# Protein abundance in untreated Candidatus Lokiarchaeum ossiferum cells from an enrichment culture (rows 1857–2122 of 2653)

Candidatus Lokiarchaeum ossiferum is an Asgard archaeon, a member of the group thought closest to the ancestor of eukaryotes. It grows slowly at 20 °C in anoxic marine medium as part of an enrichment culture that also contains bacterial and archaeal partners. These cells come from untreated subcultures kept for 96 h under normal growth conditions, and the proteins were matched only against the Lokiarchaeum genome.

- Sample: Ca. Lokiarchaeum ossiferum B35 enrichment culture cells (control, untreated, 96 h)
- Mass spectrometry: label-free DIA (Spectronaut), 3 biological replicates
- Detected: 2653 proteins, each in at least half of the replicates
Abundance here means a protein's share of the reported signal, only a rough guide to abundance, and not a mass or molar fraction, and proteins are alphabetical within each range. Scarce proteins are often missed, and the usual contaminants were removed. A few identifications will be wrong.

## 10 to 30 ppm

| gene or accession | protein |
| --- | --- |
| GNAMCCOK_00021 | hypothetical protein |
| GNAMCCOK_00043 | hypothetical protein |
| GNAMCCOK_00068 | hypothetical protein |
| GNAMCCOK_00089 | hypothetical protein |
| GNAMCCOK_00123 | Glyoxylate reductase |
| GNAMCCOK_00129 | dITP/XTP pyrophosphatase |
| GNAMCCOK_00160 | hypothetical protein |
| GNAMCCOK_00193 | hypothetical protein |
| GNAMCCOK_00233 | hypothetical protein |
| GNAMCCOK_00256 | hypothetical protein |
| GNAMCCOK_00310 | Nitric oxide reductase FlRd-NAD(+) reductase |
| GNAMCCOK_00333 | Acryloyl-coenzyme A reductase |
| GNAMCCOK_00339 | hypothetical protein |
| GNAMCCOK_00342 | Ferrous-iron efflux pump FieF |
| GNAMCCOK_00349 | hypothetical protein |
| GNAMCCOK_00369 | hypothetical protein |
| GNAMCCOK_00397 | hypothetical protein |
| GNAMCCOK_00407 | hypothetical protein |
| GNAMCCOK_00410 | hypothetical protein |
| GNAMCCOK_00449 | hypothetical protein |
| GNAMCCOK_00471 | hypothetical protein |
| GNAMCCOK_00474 | hypothetical protein |
| GNAMCCOK_00490 | hypothetical protein |
| GNAMCCOK_00512 | hypothetical protein |
| GNAMCCOK_00515 | hypothetical protein |
| GNAMCCOK_00539 | hypothetical protein |
| GNAMCCOK_00547 | hypothetical protein |
| GNAMCCOK_00555 | Trehalose/maltose import ATP-binding protein MalK |
| GNAMCCOK_00608 | hypothetical protein |
| GNAMCCOK_00626 | hypothetical protein |
| GNAMCCOK_00632 | hypothetical protein |
| GNAMCCOK_00642 | hypothetical protein |
| GNAMCCOK_00656 | Alanine dehydrogenase |
| GNAMCCOK_00709 | Tubulin-like protein CetZ |
| GNAMCCOK_00712 | hypothetical protein |
| GNAMCCOK_00756 | hypothetical protein |
| GNAMCCOK_00853 | hypothetical protein |
| GNAMCCOK_00892 | hypothetical protein |
| GNAMCCOK_00940 | hypothetical protein |
| GNAMCCOK_00943 | L-rhamnose 1-dehydrogenase (NADP(+)) |
| GNAMCCOK_00966 | hypothetical protein |
| GNAMCCOK_01027 | Adaptive-response sensory-kinase SasA |
| GNAMCCOK_01054 | hypothetical protein |
| GNAMCCOK_01100 | Amidophosphoribosyltransferase |
| GNAMCCOK_01135 | hypothetical protein |
| GNAMCCOK_01148 | hypothetical protein |
| GNAMCCOK_01151 | hypothetical protein |
| GNAMCCOK_01162 | hypothetical protein |
| GNAMCCOK_01178 | Signal recognition particle receptor FtsY |
| GNAMCCOK_01183 | hypothetical protein |
| GNAMCCOK_01214 | hypothetical protein |
| GNAMCCOK_01222 | hypothetical protein |
| GNAMCCOK_01228 | hypothetical protein |
| GNAMCCOK_01237 | hypothetical protein |
| GNAMCCOK_01251 | hypothetical protein |
| GNAMCCOK_01333 | hypothetical protein |
| GNAMCCOK_01345 | hypothetical protein |
| GNAMCCOK_01374 | hypothetical protein |
| GNAMCCOK_01440 | hypothetical protein |
| GNAMCCOK_01467 | hypothetical protein |
| GNAMCCOK_01481 | 3-sulfolactaldehyde reductase |
| GNAMCCOK_01483 | hypothetical protein |
| GNAMCCOK_01503 | hypothetical protein |
| GNAMCCOK_01515 | hypothetical protein |
| GNAMCCOK_01522 | Tyrosine--tRNA ligase |
| GNAMCCOK_01567 | hypothetical protein |
| GNAMCCOK_01593 | hypothetical protein |
| GNAMCCOK_01621 | Trehalose/maltose import ATP-binding protein MalK |
| GNAMCCOK_01672 | hypothetical protein |
| GNAMCCOK_01675 | O-succinylhomoserine sulfhydrylase |
| GNAMCCOK_01679 | Vitamin B12 import ATP-binding protein BtuD |
| GNAMCCOK_01704 | hypothetical protein |
| GNAMCCOK_01726 | Purine nucleoside phosphorylase DeoD-type |
| GNAMCCOK_01733 | hypothetical protein |
| GNAMCCOK_01746 | Acetylornithine deacetylase |
| GNAMCCOK_01758 | hypothetical protein |
| GNAMCCOK_01781 | hypothetical protein |
| GNAMCCOK_01786 | hypothetical protein |
| GNAMCCOK_01792 | hypothetical protein |
| GNAMCCOK_01842 | tRNA-5-methyluridine(54) 2-sulfurtransferase |
| GNAMCCOK_01851 | hypothetical protein |
| GNAMCCOK_01877 | hypothetical protein |
| GNAMCCOK_01912 | hypothetical protein |
| GNAMCCOK_02000 | hypothetical protein |
| GNAMCCOK_02007 | Proteasome subunit beta |
| GNAMCCOK_02020 | F420-non-reducing hydrogenase iron-sulfur subunit D |
| GNAMCCOK_02036 | hypothetical protein |
| GNAMCCOK_02115 | hypothetical protein |
| GNAMCCOK_02119 | hypothetical protein |
| GNAMCCOK_02147 | HTH-type transcriptional regulator MalT |
| GNAMCCOK_02157 | putative S-adenosylmethionine-dependent methyltransferase |
| GNAMCCOK_02175 | hypothetical protein |
| GNAMCCOK_02195 | hypothetical protein |
| GNAMCCOK_02212 | hypothetical protein |
| GNAMCCOK_02271 | Ribonuclease HII |
| GNAMCCOK_02314 | Tungsten-containing aldehyde ferredoxin oxidoreductase |
| GNAMCCOK_02337 | Glutamine--fructose-6-phosphate aminotransferase [isomerizing] |
| GNAMCCOK_02351 | hypothetical protein |
| GNAMCCOK_02385 | hypothetical protein |
| GNAMCCOK_02428 | hypothetical protein |
| GNAMCCOK_02434 | hypothetical protein |
| GNAMCCOK_02456 | hypothetical protein |
| GNAMCCOK_02485 | tRNA-splicing ligase RtcB |
| GNAMCCOK_02492 | hypothetical protein |
| GNAMCCOK_02513 | 2,5-dioxopentanoate dehydrogenase |
| GNAMCCOK_02518 | hypothetical protein |
| GNAMCCOK_02558 | GDP-L-fucose synthase |
| GNAMCCOK_02562 | hypothetical protein |
| GNAMCCOK_02639 | Glycerol kinase |
| GNAMCCOK_02641 | hypothetical protein |
| GNAMCCOK_02658 | hypothetical protein |
| GNAMCCOK_02663 | Inosine/xanthosine triphosphatase |
| GNAMCCOK_02702 | hypothetical protein |
| GNAMCCOK_02709 | hypothetical protein |
| GNAMCCOK_02787 | Vitamin B12 import ATP-binding protein BtuD |
| GNAMCCOK_02823 | hypothetical protein |
| GNAMCCOK_02826 | Putative adenylate kinase |
| GNAMCCOK_02836 | tRNA-guanine(15) transglycosylase |
| GNAMCCOK_02844 | Carnitine operon protein CaiE |
| GNAMCCOK_02849 | hypothetical protein |
| GNAMCCOK_02856 | RNA-binding protein |
| GNAMCCOK_02885 | hypothetical protein |
| GNAMCCOK_02888 | 4-hydroxybutyrate--CoA ligase 2 |
| GNAMCCOK_02929 | hypothetical protein |
| GNAMCCOK_02936 | hypothetical protein |
| GNAMCCOK_02947 | hypothetical protein |
| GNAMCCOK_02995 | 3-hydroxypropionyl-coenzyme A dehydratase |
| GNAMCCOK_03035 | Ketol-acid reductoisomerase (NAD(+)) |
| GNAMCCOK_03037 | Isopropylmalate/citramalate isomerase large subunit |
| GNAMCCOK_03038 | Methanogen homoaconitase small subunit |
| GNAMCCOK_03047 | RNA polymerase-associated protein RapA |
| GNAMCCOK_03072 | Glyoxylate reductase |
| GNAMCCOK_03088 | hypothetical protein |
| GNAMCCOK_03096 | hypothetical protein |
| GNAMCCOK_03100 | hypothetical protein |
| GNAMCCOK_03152 | Kynureninase |
| GNAMCCOK_03164 | hypothetical protein |
| GNAMCCOK_03174 | hypothetical protein |
| GNAMCCOK_03194 | hypothetical protein |
| GNAMCCOK_03197 | hypothetical protein |
| GNAMCCOK_03205 | hypothetical protein |
| GNAMCCOK_03244 | hypothetical protein |
| GNAMCCOK_03246 | 2-dehydro-3-deoxygluconokinase/2-dehydro-3-deoxygalactonokinase |
| GNAMCCOK_03261 | L-rhamnose 1-dehydrogenase (NADP(+)) |
| GNAMCCOK_03315 | hypothetical protein |
| GNAMCCOK_03328 | hypothetical protein |
| GNAMCCOK_03347 | hypothetical protein |
| GNAMCCOK_03370 | hypothetical protein |
| GNAMCCOK_03381 | hypothetical protein |
| GNAMCCOK_03387 | hypothetical protein |
| GNAMCCOK_03391 | hypothetical protein |
| GNAMCCOK_03392 | hypothetical protein |
| GNAMCCOK_03410 | Vitamin B12 import ATP-binding protein BtuD |
| GNAMCCOK_03425 | Photosystem I assembly protein Ycf3 |
| GNAMCCOK_03427 | tRNA sulfurtransferase |
| GNAMCCOK_03431 | HTH-type transcriptional regulator MalT |
| GNAMCCOK_03445 | hypothetical protein |
| GNAMCCOK_03447 | hypothetical protein |
| GNAMCCOK_03456 | hypothetical protein |
| GNAMCCOK_03528 | hypothetical protein |
| GNAMCCOK_03533 | hypothetical protein |
| GNAMCCOK_03564 | hypothetical protein |
| GNAMCCOK_03602 | Sensor histidine kinase RcsC |
| GNAMCCOK_03615 | hypothetical protein |
| GNAMCCOK_03631 | Phosphomevalonate decarboxylase |
| GNAMCCOK_03634 | 2-succinyl-6-hydroxy-2,4-cyclohexadiene-1-carboxylate synthase |
| GNAMCCOK_03638 | hypothetical protein |
| GNAMCCOK_03640 | hypothetical protein |
| GNAMCCOK_03643 | hypothetical protein |
| GNAMCCOK_03678 | hypothetical protein |
| GNAMCCOK_03679 | HMP-PP phosphatase |
| GNAMCCOK_03688 | hypothetical protein |
| GNAMCCOK_03699 | hypothetical protein |
| GNAMCCOK_03705 | hypothetical protein |
| GNAMCCOK_03714 | hypothetical protein |
| GNAMCCOK_03727 | hypothetical protein |
| GNAMCCOK_03750 | hypothetical protein |
| GNAMCCOK_03768 | hypothetical protein |
| GNAMCCOK_03769 | L-aspartate oxidase |
| GNAMCCOK_03792 | D-aminopeptidase |
| GNAMCCOK_03837 | Peptide methionine sulfoxide reductase MsrB |
| GNAMCCOK_03839 | hypothetical protein |
| GNAMCCOK_03852 | Sensor histidine kinase RcsC |
| GNAMCCOK_03861 | hypothetical protein |
| GNAMCCOK_03865 | hypothetical protein |
| GNAMCCOK_03922 | Imidazolonepropionase |
| GNAMCCOK_03932 | hypothetical protein |
| GNAMCCOK_03934 | hypothetical protein |
| GNAMCCOK_03936 | hypothetical protein |
| GNAMCCOK_03938 | hypothetical protein |
| GNAMCCOK_03965 | hypothetical protein |
| GNAMCCOK_03970 | ATP-dependent RNA helicase SrmB |
| GNAMCCOK_03984 | hypothetical protein |
| GNAMCCOK_04010 | hypothetical protein |
| GNAMCCOK_04011 | Bifunctional F420 biosynthesis protein FbiB |
| GNAMCCOK_04014 | Replication factor C large subunit |
| GNAMCCOK_04047 | NAD kinase |
| GNAMCCOK_04051 | Signal recognition particle 54 kDa protein |
| GNAMCCOK_04053 | Dihydroorotase |
| GNAMCCOK_04086 | Pyridoxal phosphate homeostasis protein |
| GNAMCCOK_04106 | hypothetical protein |
| GNAMCCOK_04112 | putative ABC transporter ATP-binding protein |
| GNAMCCOK_04118 | hypothetical protein |
| GNAMCCOK_04123 | Adaptive-response sensory-kinase SasA |
| GNAMCCOK_04125 | hypothetical protein |
| GNAMCCOK_04135 | hypothetical protein |
| GNAMCCOK_04142 | hypothetical protein |
| GNAMCCOK_04170 | V-type ATP synthase subunit C |
| GNAMCCOK_04172 | hypothetical protein |
| GNAMCCOK_04176 | V-type ATP synthase subunit D |
| GNAMCCOK_04193 | hypothetical protein |
| GNAMCCOK_04226 | hypothetical protein |
| GNAMCCOK_04257 | hypothetical protein |
| GNAMCCOK_04261 | hypothetical protein |
| GNAMCCOK_04271 | hypothetical protein |
| GNAMCCOK_04284 | GDP-L-fucose synthase |
| GNAMCCOK_04285 | hypothetical protein |
| GNAMCCOK_04293 | hypothetical protein |
| GNAMCCOK_04304 | hypothetical protein |
| GNAMCCOK_04311 | hypothetical protein |
| GNAMCCOK_04318 | hypothetical protein |
| GNAMCCOK_04326 | D-inositol-3-phosphate glycosyltransferase |
| GNAMCCOK_04331 | hypothetical protein |
| GNAMCCOK_04347 | hypothetical protein |
| GNAMCCOK_04384 | Inositol 2-dehydrogenase/D-chiro-inositol 3-dehydrogenase |
| GNAMCCOK_04415 | hypothetical protein |
| GNAMCCOK_04418 | hypothetical protein |
| GNAMCCOK_04428 | hypothetical protein |
| GNAMCCOK_04429 | hypothetical protein |
| GNAMCCOK_04493 | putative thymidylate kinase |
| GNAMCCOK_04503 | hypothetical protein |
| GNAMCCOK_04507 | Polyribonucleotide nucleotidyltransferase |
| GNAMCCOK_04514 | Lipoate-protein ligase A subunit 1 |
| GNAMCCOK_04522 | hypothetical protein |
| GNAMCCOK_04524 | hypothetical protein |
| GNAMCCOK_04531 | hypothetical protein |
| GNAMCCOK_04553 | hypothetical protein |
| GNAMCCOK_04588 | putative tRNA pseudouridine synthase D |
| GNAMCCOK_04616 | Glycine cleavage system H protein |
| GNAMCCOK_04649 | hypothetical protein |
| GNAMCCOK_04695 | hypothetical protein |
| GNAMCCOK_04699 | hypothetical protein |
| GNAMCCOK_04703 | hypothetical protein |
| GNAMCCOK_04724 |  |
| GNAMCCOK_04749 | Nitrilase |
| GNAMCCOK_04762 | hypothetical protein |
| GNAMCCOK_04825 | hypothetical protein |
| GNAMCCOK_04852 | hypothetical protein |
| GNAMCCOK_04881 | hypothetical protein |
| GNAMCCOK_04889 | ATP-dependent DNA helicase Rep |
| GNAMCCOK_04904 | hypothetical protein |
| GNAMCCOK_04935 | hypothetical protein |
| GNAMCCOK_04953 | hypothetical protein |
| GNAMCCOK_04977 | hypothetical protein |
| GNAMCCOK_04978 | Bacteriohemerythrin |
| GNAMCCOK_04983 | hypothetical protein |
| GNAMCCOK_04985 | Formate dehydrogenase, mitochondrial |
| GNAMCCOK_04986 | Vitamin B12 import ATP-binding protein BtuD |
| GNAMCCOK_04987 | Vitamin B12 import ATP-binding protein BtuD |
| GNAMCCOK_05019 | hypothetical protein |
| GNAMCCOK_05033 | hypothetical protein |
| GNAMCCOK_05089 | hypothetical protein |
| GNAMCCOK_05091 | hypothetical protein |
| GNAMCCOK_05122 | hypothetical protein |
| GNAMCCOK_05138 | hypothetical protein |
| GNAMCCOK_05151 | Acryloyl-coenzyme A reductase |